## marcksa – Myristoylated alanine-rich C-kinase substrate in Danio rerio

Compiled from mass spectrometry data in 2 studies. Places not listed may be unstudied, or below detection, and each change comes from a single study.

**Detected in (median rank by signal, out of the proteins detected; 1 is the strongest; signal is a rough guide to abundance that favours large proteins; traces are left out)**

  PAC2 cells  #3000 of 6400 (1 study)
  embryo  #5300 of 7700 (1 study)

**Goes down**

  day 14 (stationary phase) vs day 8 (exponential phase) — zebrafish PAC2 embryonic cell line cultured cells — 1.6× (n=4)
  day 28 (late stationary phase) vs day 4 (early exponential phase) — zebrafish PAC2 embryonic cell line cultured cells — 1.9× (n=3)
  day 18 (early stationary phase) vs day 7 (mid-exponential phase) — zebrafish PAC2 embryonic cell line cultured cells — 2.5× (n=3)